**SCYL2A (SCY1-like protein 2 A) in Arabidopsis thaliana**

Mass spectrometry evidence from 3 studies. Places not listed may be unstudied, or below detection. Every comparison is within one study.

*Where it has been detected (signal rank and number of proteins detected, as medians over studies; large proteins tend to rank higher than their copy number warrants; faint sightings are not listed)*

whole plant	no. 3200 of 10000 (1 study)
seedling	no. 3600 of 5800 (1 study)

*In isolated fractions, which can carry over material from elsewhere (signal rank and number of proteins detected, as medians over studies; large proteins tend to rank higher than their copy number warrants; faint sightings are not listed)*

cultured cells, clathrin-coated vesicles	no. 310 of 3400 (1 study)